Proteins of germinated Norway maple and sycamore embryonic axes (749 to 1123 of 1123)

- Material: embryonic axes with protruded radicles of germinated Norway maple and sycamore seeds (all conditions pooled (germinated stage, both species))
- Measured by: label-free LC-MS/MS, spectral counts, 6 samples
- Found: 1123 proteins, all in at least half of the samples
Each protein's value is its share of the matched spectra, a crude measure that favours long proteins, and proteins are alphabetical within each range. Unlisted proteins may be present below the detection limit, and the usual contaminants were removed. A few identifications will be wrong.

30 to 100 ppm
A0A5C7IBY2 (Short-chain type dehydrogenase/reductase-like protein); accD (Acetyl-coenzyme A carboxylase carboxyl transferase subunit beta, chloroplastic); EZV62_000046 (Signal recognition particle 19 kDa protein); EZV62_000134 (Importin subunit alpha); EZV62_000161 (TENA_THI-4 domain-containing protein); EZV62_000235 (WD_REPEATS_REGION domain-containing protein); EZV62_000241 (PUM-HD domain-containing protein); EZV62_000282 (Dynein light chain); EZV62_000385 (Acyl carrier protein); EZV62_000508 (DLH domain-containing protein); EZV62_000854 (Fe2OG dioxygenase domain-containing protein).
EZV62_000900 (glutathione transferase); EZV62_000928 (GLTP domain-containing protein); EZV62_001294 (Eukaryotic translation initiation factor 2A); EZV62_001305 (Glycosyltransferase); EZV62_001309 (Glycosyltransferase); EZV62_001310 (cwf21 domain-containing protein); EZV62_001374 (Electron transfer flavoprotein-ubiquinone oxidoreductase); EZV62_001475 (ENTH domain-containing protein); EZV62_001500 (CBM20 domain-containing protein); EZV62_001545 (HTH La-type RNA-binding domain-containing protein); EZV62_001568 (PKS_ER domain-containing protein).
EZV62_001596 (Transket_pyr domain-containing protein); EZV62_001622 (Glucan endo-1,3-beta-D-glucosidase); EZV62_001830 (THUMP domain-containing protein); EZV62_002051 (C2H2-type domain-containing protein); EZV62_002292 (WD_REPEATS_REGION domain-containing protein); EZV62_002295 (Eukaryotic translation initiation factor 3 subunit B); EZV62_002440 (C3H1-type domain-containing protein); EZV62_002529 (non-specific serine/threonine protein kinase); EZV62_002603 (UBC core domain-containing protein); EZV62_002611 (GFO_IDH_MocA domain-containing protein); EZV62_002652 (Glucan endo-1,3-beta-D-glucosidase).
EZV62_002677 (Omp85 domain-containing protein); EZV62_002831 (Uncharacterized protein); EZV62_003130 (CBF domain-containing protein); EZV62_003604 (Ribosomal_L28e domain-containing protein); EZV62_003999 (SOR_SNZ domain-containing protein); EZV62_004170 (Glutaredoxin domain-containing protein); EZV62_004172 (Utp12 domain-containing protein); EZV62_004179 (Uncharacterized protein); EZV62_004271 (SHSP domain-containing protein); EZV62_004304 (MPN domain-containing protein); EZV62_004343 (Glycerol kinase).
EZV62_004475 (NB-ARC domain-containing protein); EZV62_004627 (5'-phosphoribosylglycinamide transformylase); EZV62_004633 (Transcription initiation factor IIF subunit alpha); EZV62_004636 (TNFR-Cys domain-containing protein); EZV62_004651 (ER membrane protein complex subunit 3); EZV62_004681 (NADH-u_ox-rdase domain-containing protein); EZV62_004749 (Uncharacterized protein); EZV62_004835 (Transmembrane 9 superfamily member); EZV62_004843 (CENP-V/GFA domain-containing protein); EZV62_004844 (Uncharacterized protein); EZV62_004852 (RRM domain-containing protein).
EZV62_004940 (Protein-lysine N-methyltransferase EZV62_004940); EZV62_005193 (Mitochondrial fission 1 protein); EZV62_005437 (Glycosyltransferase); EZV62_005458 (Uncharacterized protein); EZV62_005716 (CHORD domain-containing protein); EZV62_006006 (Pyruvate kinase); EZV62_006295 (Defective in cullin neddylation protein); EZV62_006472 (Single-stranded DNA-binding protein); EZV62_006663 (Uncharacterized protein); EZV62_006783 (AB hydrolase-1 domain-containing protein); EZV62_007331 (EF-hand domain-containing protein).
EZV62_007621 (TOG domain-containing protein); EZV62_007690 (Polynucleotide phosphorylase 1); EZV62_008011 (Peptide N-acetyl-beta-D-glucosaminyl asparaginase amidase A N-terminal domain-containing protein); EZV62_008735 (t-SNARE coiled-coil homology domain-containing protein); EZV62_008818 (Peptidase A1 domain-containing protein); EZV62_009192 (Cytochrome P450); EZV62_009303 (UMP pyrophosphorylase); EZV62_009343 (Uncharacterized protein); EZV62_009360 (Ubiquitin receptor RAD23); EZV62_009362 (WD_REPEATS_REGION domain-containing protein); EZV62_009414 (DYW_deaminase domain-containing protein).
EZV62_009472 (RRM domain-containing protein); EZV62_009498 (Uncharacterized protein); EZV62_009735 (C2 domain-containing protein); EZV62_009741 (D-isomer specific 2-hydroxyacid dehydrogenase NAD-binding domain-containing protein); EZV62_009754 (ThiF domain-containing protein); EZV62_009922 (Protein kinase domain-containing protein); EZV62_010151 (Pept_C1 domain-containing protein); EZV62_010152 (Pept_C1 domain-containing protein); EZV62_010322 (J domain-containing protein); EZV62_010382 (Pectinesterase); EZV62_010427 (beta-glucosidase).
EZV62_010538 (WD_REPEATS_REGION domain-containing protein); EZV62_010637 (Uncharacterized protein); EZV62_010640 (WPP domain-containing protein); EZV62_010735 (DJ-1/PfpI domain-containing protein); EZV62_010747 (WD_REPEATS_REGION domain-containing protein); EZV62_010822 (VHS domain-containing protein); EZV62_011008 (Branched-chain-amino-acid aminotransferase); EZV62_011134 (ATP-dependent Clp protease proteolytic subunit); EZV62_011201 (4-coumarate--CoA ligase); EZV62_011234 (RPOLD domain-containing protein); EZV62_011265 (Glycosyltransferase).
EZV62_011455 (Proteasome assembly chaperone 2); EZV62_011507 (ATP-dependent Clp protease proteolytic subunit); EZV62_011598 (SUMO-activating enzyme subunit); EZV62_011715 (EF-hand domain-containing protein); EZV62_011723 (Alkaline/neutral invertase); EZV62_011748 (WD_REPEATS_REGION domain-containing protein); EZV62_011823 (Eukaryotic translation initiation factor 4B3-like); EZV62_011981 (Chitin-binding type-1 domain-containing protein); EZV62_011984 (Glycoside hydrolase family 19 catalytic domain-containing protein); EZV62_012107 (Transmembrane 9 superfamily member); EZV62_012145 (V-SNARE coiled-coil homology domain-containing protein).
EZV62_012208 (Cell wall hydroxyproline-rich glycoprotein); EZV62_012410 (Glutaredoxin domain-containing protein); EZV62_012520 (RNA helicase); EZV62_012524 (RPN13_C domain-containing protein); EZV62_012625 (heme oxygenase (biliverdin-producing)); EZV62_012697 (Protein kinase domain-containing protein); EZV62_012725 (Arf-GAP domain-containing protein); EZV62_012809 (Dolichyl-diphosphooligosaccharide--protein glycotransferase); EZV62_012872 (Peptidase M20 dimerisation domain-containing protein); EZV62_013059 (NUC173 domain-containing protein); EZV62_013154 (Ferredoxin-like protein).
EZV62_013249 (C2 domain-containing protein); EZV62_013277 (Uncharacterized protein); EZV62_013304 (Legumain prodomain domain-containing protein); EZV62_013561 (DUF2012 domain-containing protein); EZV62_013626 (Cytochrome b5 heme-binding domain-containing protein); EZV62_013633 (Protein-serine/threonine phosphatase); EZV62_013645 (3-hydroxyisobutyryl-CoA hydrolase); EZV62_013668 (Peptidase A1 domain-containing protein); EZV62_013893 (Subtilisin-like protease); EZV62_013947 (Exonuclease domain-containing protein); EZV62_014002 (RRM domain-containing protein).
EZV62_014188 (U2A'/phosphoprotein 32 family A C-terminal domain-containing protein); EZV62_014216 (Nucleolar protein 6); EZV62_014369 (Uncharacterized protein); EZV62_014385 (Uncharacterized protein); EZV62_014437 (Phospholipase D); EZV62_014458 (Chitin-binding type-1 domain-containing protein); EZV62_014467 (4-coumarate--CoA ligase); EZV62_014476 (Ubiquitin-like domain-containing protein); EZV62_014627 (PKS_ER domain-containing protein); EZV62_014790 (non-specific serine/threonine protein kinase); EZV62_014805 (Glycosyltransferase).
EZV62_014865 (RCC1-like domain-containing protein); EZV62_015057 (Alba domain-containing protein); EZV62_015159 (tRNA_bind_2 domain-containing protein); EZV62_015515 (Ribosome biogenesis protein WDR12 homolog); EZV62_015670 (NAD(P)-bd_dom domain-containing protein); EZV62_015700 (Pentacotripeptide-repeat region of PRORP domain-containing protein); EZV62_015953 (Uncharacterized protein); EZV62_016076 (Replication protein A 14 kDa subunit B); EZV62_016102 (Probable cytosolic iron-sulfur protein assembly protein CIAO1 homolog); EZV62_016182 (Uncharacterized protein); EZV62_016368 (DUF7906 domain-containing protein).
EZV62_016371 (FACT complex subunit SSRP1); EZV62_016376 (PHB domain-containing protein); EZV62_016533 (Proteasome inhibitor PI31 subunit); EZV62_016616 (Clathrin light chain); EZV62_016663 (J domain-containing protein); EZV62_016816 (Peroxidase); EZV62_016913 (Uncharacterized protein); EZV62_016980 (Cysteine dioxygenase); EZV62_016994 (Aldose 1-epimerase); EZV62_017085 (Small ribosomal subunit protein cS22); EZV62_017111 (LRRNT_2 domain-containing protein).
EZV62_017117 (Isopenicillin N synthase-like Fe(2+) 2OG dioxygenase domain-containing protein); EZV62_017126 (carotenoid 9,10-dioxygenase); EZV62_017277 (Annexin); EZV62_017359 (AAI domain-containing protein); EZV62_017503 (Coilin); EZV62_017532 (Glycosyl transferase family 3 domain-containing protein); EZV62_017556 (Pentacotripeptide-repeat region of PRORP domain-containing protein); EZV62_017571 (Signal recognition particle receptor subunit beta); EZV62_017677 (RNA helicase); EZV62_017727 (WHY domain class transcription factor); EZV62_017750 (Glycine-rich protein).
EZV62_017767 (DUF1338 domain-containing protein); EZV62_017833 (Expansin); EZV62_017903 (ANK_REP_REGION domain-containing protein); EZV62_017948 (NTF2 domain-containing protein); EZV62_018045 (Proteasome assembly chaperone 1); EZV62_018453 (Bet_v_1 domain-containing protein); EZV62_018507 (EF-hand domain-containing protein); EZV62_018622 (PB1 domain-containing protein); EZV62_018669 (Lactamase_B domain-containing protein); EZV62_018791 (Glutathione transferase); EZV62_019108 (Fn3_like domain-containing protein).
EZV62_019209 (Nitronate monooxygenase domain-containing protein); EZV62_019344 (DNA polymerase V); EZV62_019371 (Inorganic diphosphatase); EZV62_019380 (SAM domain-containing protein); EZV62_019503 (Glycosyltransferase); EZV62_019563 (Uncharacterized protein); EZV62_019659 (HVA22-like protein); EZV62_019683 (Mitochondrial import inner membrane translocase subunit); EZV62_019736 (Inositol polyphosphate multikinase); EZV62_019749 (Bifunctional inhibitor/plant lipid transfer protein/seed storage helical domain-containing protein); EZV62_019775 (Aldo_ket_red domain-containing protein).
EZV62_019854 (Pectin acetylesterase); EZV62_019869 (Alpha-mannosidase); EZV62_019992 (Golgin candidate 6); EZV62_020099 (ribulose-phosphate 3-epimerase); EZV62_020299 (UBC core domain-containing protein); EZV62_020334 (Tr-type G domain-containing protein); EZV62_020834 (O-fucosyltransferase family protein); EZV62_020840 (DUF7894 domain-containing protein); EZV62_020915 (Glycosyltransferase); EZV62_020917 (Glycosyltransferase); EZV62_020997 (Secondary thiamine-phosphate synthase enzyme).
EZV62_021171 (Thioredoxin-like_fold domain-containing protein); EZV62_021195 (Microsomal prostaglandin E synthase 2); EZV62_021236 (Phosphotransferase); EZV62_021250 (Diphthine methyl ester synthase); EZV62_021462 (Small ribosomal subunit protein uS9c); EZV62_021650 (WPP domain-containing protein); EZV62_021698 (P-type Cu(+) transporter); EZV62_021761 (K Homology domain-containing protein); EZV62_021786 (Phosphoglycerate mutase-like protein); EZV62_021908 (Aamy domain-containing protein); EZV62_021912 (Uncharacterized protein).
EZV62_022007 (Fn3_like domain-containing protein); EZV62_022124 (tRNA_edit domain-containing protein); EZV62_022215 (UTP-monosaccharide-1-phosphate uridylyltransferase); EZV62_022226 (VHS domain-containing protein); EZV62_022341 (Methionyl-tRNA synthetase); EZV62_022634 (K Homology domain-containing protein); EZV62_022761 (SOUL heme-binding protein); EZV62_023113 (Mannan endo-1,4-beta-mannosidase); EZV62_023160 (NAB domain-containing protein); EZV62_023175 (Pectate lyase superfamily protein domain-containing protein); EZV62_023176 (Abscisic acid receptor PYL8).
EZV62_023251 (DEK-C domain-containing protein); EZV62_023281 (PH domain-containing protein); EZV62_023339 (Galactinol--sucrose galactosyltransferase); EZV62_023472 (SHSP domain-containing protein); EZV62_023574 (ATP-dependent Clp protease proteolytic subunit); EZV62_023618 (Elongation factor G, chloroplastic); EZV62_023723 (Enoyl-CoA hydratase); EZV62_023751 (ATP-dependent Clp protease proteolytic subunit); EZV62_023756 (Cupin type-2 domain-containing protein); EZV62_023835 (Malate synthase); EZV62_024069 (AMP-binding domain-containing protein).
EZV62_024120 (X8 domain-containing protein); EZV62_024206 (Uncharacterized protein); EZV62_024309 (Peptidylprolyl isomerase); EZV62_024339 (Quinolinate phosphoribosyltransferase [decarboxylating]); EZV62_024461 (ACB domain-containing protein); EZV62_024562 (Flavin-containing monooxygenase); EZV62_024578 (NADH dehydrogenase [ubiquinone] 1 alpha subcomplex subunit 12); EZV62_024848 (Uncharacterized protein); EZV62_024885 (Uncharacterized protein); EZV62_024929 (Orotate phosphoribosyltransferase); EZV62_025030 (NADH dehydrogenase [ubiquinone] 1 alpha subcomplex subunit 6).
EZV62_025100 (L-ascorbate oxidase); EZV62_025142 (Mitochondrial glycoprotein family protein); EZV62_025164 (Nudix hydrolase domain-containing protein); EZV62_025204 (ACT domain-containing protein ACR); EZV62_025250 (Uncharacterized protein); EZV62_025286 (Acyl-CoA-binding domain-containing protein); EZV62_025626 (UDP-glucuronate decarboxylase); EZV62_025819 (PKS_ER domain-containing protein); EZV62_025911 (Lipoyl-binding domain-containing protein); EZV62_026118 (Cytochrome P450); EZV62_026142 (glutathione transferase).
EZV62_026169 (Fe2OG dioxygenase domain-containing protein); EZV62_026189 (Uncharacterized protein); EZV62_026281 (L-ascorbate oxidase); EZV62_026700 (Transmembrane protein 33 homolog); EZV62_026768 (GB1/RHD3-type G domain-containing protein); EZV62_026958 (Metallo-beta-lactamase domain-containing protein); EZV62_027182 (NAD(P)-binding domain-containing protein); EZV62_027201 (DUF642 domain-containing protein); EZV62_027252 (Ornithine aminotransferase); EZV62_027287 (WD_REPEATS_REGION domain-containing protein); EZV62_027383 (GLTP domain-containing protein).
EZV62_027387 (DUF8040 domain-containing protein); EZV62_027456 (Tubulin beta chain); EZV62_027711 (DNA helicase); psaC (Photosystem I iron-sulfur center); rpl2 (Large ribosomal subunit protein uL2c); rps3 (Small ribosomal subunit protein uS3c).

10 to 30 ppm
EZV62_000252 (MORF/ORRM1/DAG-like MORF domain-containing protein); EZV62_000280 (Dihydrolipoamide acetyltransferase component of pyruvate dehydrogenase complex); EZV62_000359 (Chromatin-remodeling complex ATPase); EZV62_000847 (Delta(3)-Delta(2)-enoyl-CoA isomerase); EZV62_001372 (ApaG domain-containing protein); EZV62_001573 (PKS_ER domain-containing protein); EZV62_001962 (NTP_transf_3 domain-containing protein); EZV62_002415 (Uncharacterized protein); EZV62_002689 (AAA domain-containing protein); EZV62_003045 (Glucan endo-1,3-beta-D-glucosidase); EZV62_003350 (LsmAD domain-containing protein); EZV62_003668 (Acid phosphatase); EZV62_003771 (Malic enzyme); EZV62_004090 (ABC transporter domain-containing protein); EZV62_004162 (Abhydrolase_2 domain-containing protein); EZV62_004299 (C2H2-type domain-containing protein); EZV62_004372 (DNA repair protein RAD23); EZV62_004458 (UTP--glucose-1-phosphate uridylyltransferase); EZV62_004537 (Uncharacterized protein); EZV62_004584 (Peroxidase); EZV62_004817 (ADP-ribosylation factor-like protein 8B); EZV62_005129 (protein-tyrosine-phosphatase); EZV62_005640 (3-oxoacyl-[acyl-carrier-protein] reductase); EZV62_006210 (CCAAT-binding factor domain-containing protein); EZV62_006525 (Lon proteolytic domain-containing protein).
EZV62_006878 (Signal peptidase complex subunit 3); EZV62_007028 (Uncharacterized protein); EZV62_007258 (Amine oxidase domain-containing protein); EZV62_007808 (BolA protein); EZV62_008193 (RNA helicase); EZV62_009457 (Uncharacterized protein); EZV62_009665 (Methionine aminopeptidase); EZV62_010138 (Brix domain-containing protein); EZV62_010144 (Translocase of chloroplast); EZV62_010192 (Protein transport protein SEC23); EZV62_010547 (Histone H2A); EZV62_010566 (KH_dom_type_1 domain-containing protein); EZV62_011249 (Glycosyltransferase); EZV62_011635 (Squalene synthase); EZV62_011992 (Flavin-containing monooxygenase); EZV62_012270 (Alpha-galactosidase); EZV62_013359 (RCC1-like domain-containing protein); EZV62_013390 (CRC domain-containing protein); EZV62_013504 (DNA/RNA-binding protein Alba-like domain-containing protein); EZV62_013712 (Selenoprotein H); EZV62_013983 (Phosphatidylinositol-specific phospholipase C X domain-containing protein); EZV62_014280 (Thioredoxin domain-containing protein); EZV62_015054 (Ribonucleoside-diphosphate reductase); EZV62_015340 (Transcription elongation factor); EZV62_015520 (RRM domain-containing protein).
EZV62_015533 (Uncharacterized protein); EZV62_015668 (Nuclear matrix constituent protein 1-like protein); EZV62_016326 (Pentatricopeptide repeat-containing protein-mitochondrial domain-containing protein); EZV62_016375 (Uncharacterized protein); EZV62_018481 (H15 domain-containing protein); EZV62_018818 (YqgFc domain-containing protein); EZV62_018830 (Superoxide dismutase); EZV62_019049 (Ribosome biogenesis protein BOP1 homolog); EZV62_019182 (Uncharacterized protein); EZV62_019417 (Glucan endo-1,3-beta-D-glucosidase); EZV62_019482 (Phosphomevalonate kinase); EZV62_019787 (PH domain-containing protein); EZV62_020280 (CL1); EZV62_020445 (LanC-like protein GCL2); EZV62_021175 (Expansin); EZV62_021417 (Deoxyuridine 5'-triphosphate nucleotidohydrolase); EZV62_021418 (GYF domain-containing protein); EZV62_021732 (WW domain-containing protein); EZV62_022301 (WD repeat-containing protein 75 second beta-propeller domain-containing protein); EZV62_022688 (TMPIT-like protein); EZV62_023216 (Trehalase); EZV62_023376 (phosphoethanolamine N-methyltransferase); EZV62_023885 (Glycosyltransferase); EZV62_024151 (CCHC-type domain-containing protein); EZV62_024276 (Uncharacterized protein).
EZV62_024301 (alcohol dehydrogenase); EZV62_024340 (RING-type E3 ubiquitin transferase); EZV62_024343 (ENTH domain-containing protein); EZV62_024348 (Uncharacterized protein); EZV62_024794 (Glycosyltransferase); EZV62_024905 (Ubiquitin thioesterase); EZV62_025016 (THO complex subunit 1); EZV62_025501 (Uncharacterized protein); EZV62_025756 (UDP-glycosyltransferases domain-containing protein); EZV62_025926 (Mannosyl-glycoprotein endo-beta-N-acetylglucosaminidase); EZV62_026254 (Peptidase A1 domain-containing protein); EZV62_026818 (Uncharacterized protein); EZV62_027075 (Fe2OG dioxygenase domain-containing protein); EZV62_027300 (WD_REPEATS_REGION domain-containing protein); EZV62_027352 (DNA-directed RNA polymerases I, II, and III subunit RPABC3); EZV62_027523 (Peptidase S8/S53 domain-containing protein); EZV62_027575 (Uncharacterized protein); EZV62_027719 (ANK_REP_REGION domain-containing protein); rps4 (30S ribosomal protein S4, chloroplastic).